== Mouse embryonic tail tendon at E14.5 compared with E12.5 ==

Tail tendon bundles were laser-microdissected from C57BL/6 mouse embryos at embryonic days 12.5 and 14.5. By E14.5 the spaces between tendon cells contain ordered bundles of collagen fibrils that were not present two days earlier.

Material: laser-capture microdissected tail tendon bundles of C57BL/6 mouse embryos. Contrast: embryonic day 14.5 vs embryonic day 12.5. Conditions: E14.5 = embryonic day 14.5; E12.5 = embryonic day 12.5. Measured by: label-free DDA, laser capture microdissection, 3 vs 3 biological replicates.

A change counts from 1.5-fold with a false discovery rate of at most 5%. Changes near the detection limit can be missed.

Of 2043 proteins tested, 34 were higher and 6 lower in “E14.5” than in “E12.5”.

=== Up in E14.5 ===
Col6a3 (Collagen alpha-3(VI) chain) [E9PWQ3]: 56×, 3/3 agree; Prph (Peripherin) [P15331]: 46×, 3/3 agree; Col12a1 (Collagen alpha-1(XII) chain) [Q60847]: 21×, 3/3 agree; Akap12 (A-kinase anchor protein 12) [Q9WTQ5]: 14×, 3/3 agree; Crtap (Cartilage-associated protein) [Q9CYD3]: 11×, 3/3 agree; Sorcs2 (VPS10 domain-containing receptor SorCS2) [Q9EPR5]: 9×, 3/3 agree; Itga5 (Integrin alpha-5) [P11688]: 8.3×, 3/3 agree; Col14a1 (Collagen alpha-1(XIV) chain) [Q80X19]: 7.9×, 3/3 agree; Anxa5 (Annexin A5) [P48036]: 7×, 3/3 agree; Nid2 (Nidogen-2) [O88322]: 6.1×, 3/3 agree; Lamp1 (Lysosome-associated membrane glycoprotein 1) [P11438]: 5.6×, 3/3 agree; Ugp2 (UTP--glucose-1-phosphate uridylyltransferase) [Q91ZJ5]: 5.5×, 3/3 agree; Actc1/Acta2/Actg2 (Actin, alpha cardiac muscle 1) [P68033]: 5.2×, 3/3 agree; Cthrc1 (Collagen triple helix repeat-containing protein 1) [Q9D1D6]: 4.7×, 3/3 agree; Anxa6 (Annexin A6) [P14824]: 4.2×, 3/3 agree; Lrp1 (Prolow-density lipoprotein receptor-related protein 1) [Q91ZX7]: 3.8×, 3/3 agree; Igf2r (Cation-independent mannose-6-phosphate receptor) [Q07113]: 3.5×, 3/3 agree.
Cnpy2 (Protein canopy homolog 2) [Q9QXT0]: 3.5×, 3/3 agree; Fkbp9 (Peptidyl-prolyl cis-trans isomerase FKBP9) [Q9Z247]: 3.3×, 3/3 agree; Tmed7 (Transmembrane emp24 domain-containing protein 7) [E9Q7G1]: 3.1×, 3/3 agree; Rpn2 (Dolichyl-diphosphooligosaccharide--protein glycosyltransferase subunit 2) [Q9DBG6]: 2.9×, 3/3 agree; Fn1 (Fibronectin) [P11276]: 2.9×, 3/3 agree; Nucb1 (Nucleobindin-1) [Q02819]: 2.8×, 3/3 agree; Txndc5 (Thioredoxin domain-containing protein 5) [Q91W90]: 2.8×, 3/3 agree; Tuba1b (Tubulin alpha-1B chain) [P05213]: 2.6×, 3/3 agree; Vim (Vimentin) [P20152]: 2.6×, 3/3 agree; P4hb (Protein disulfide-isomerase) [P09103]: 2.4×, 3/3 agree; Tagln2 (Transgelin-2) [Q9WVA4]: 2.3×, 3/3 agree; Ppib (Peptidyl-prolyl cis-trans isomerase B) [P24369]: 2.3×, 3/3 agree; Pdia6 (Protein disulfide-isomerase A6) [Q922R8]: 2.3×, 3/3 agree; Vdac1 (Non-selective voltage-gated ion channel VDAC1) [Q60932]: 2.3×, 3/3 agree; Calu (Calumenin) [O35887]: 2×, 3/3 agree; Serpinh1 (Serpin H1) [P19324]: 1.9×, 3/3 agree; Atp5f1b (ATP synthase F(1) complex catalytic subunit beta, mitochondrial) [P56480]: 1.8×, 3/3 agree.

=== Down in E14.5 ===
Smarcd1 (SWI/SNF-related matrix-associated actin-dependent regulator of chromatin subfamily D member 1) [Q61466]: 8.3×, 2/2 agree; Dnmt1 (DNA (cytosine-5)-methyltransferase 1) [P13864]: 6×, 3/3 agree; Plrg1 (Pleiotropic regulator 1) [Q922V4]: 4.9×, 3/3 agree; Prpf4 (U4/U6 small nuclear ribonucleoprotein Prp4) [Q9DAW6]: 3.6×, 3/3 agree; Igf2bp1 (Insulin-like growth factor 2 mRNA-binding protein 1) [O88477]: 2.7×, 3/3 agree; Mthfd1 (C-1-tetrahydrofolate synthase, cytoplasmic) [Q922D8]: 2.6×, 3/3 agree.

Many of the proteins that rise belong to the extracellular matrix (collagens VI, XII and XIV, fibronectin, nidogen-2, CTHRC1) or to the endoplasmic reticulum machinery that folds and modifies procollagen (Serpin H1, P4HB, PPIB, FKBP9, CRTAP, TXNDC5). Nuclear proteins such as DNMT1, SMARCD1 and the splicing factors PLRG1 and PRPF4 fall, in line with matrix growing relative to cells. The large rise in peripherin, a neuronal intermediate filament, probably reflects nerve fibres within or next to the captured tendon.